== CG2469, isoform A (CG2469), Drosophila melanogaster [Q7K0X3] ==

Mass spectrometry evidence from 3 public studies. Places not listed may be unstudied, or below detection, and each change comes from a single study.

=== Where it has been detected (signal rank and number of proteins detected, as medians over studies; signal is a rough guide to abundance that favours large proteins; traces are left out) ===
- S2R+ cells [no. 1200 of 4200 (1 study)]

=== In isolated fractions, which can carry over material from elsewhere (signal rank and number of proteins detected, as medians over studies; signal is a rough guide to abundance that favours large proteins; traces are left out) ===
- embryo, nuclear matrix [no. 180 of 1300 (1 study)]
- embryo, nucleus [no. 450 of 3600 (1 study)]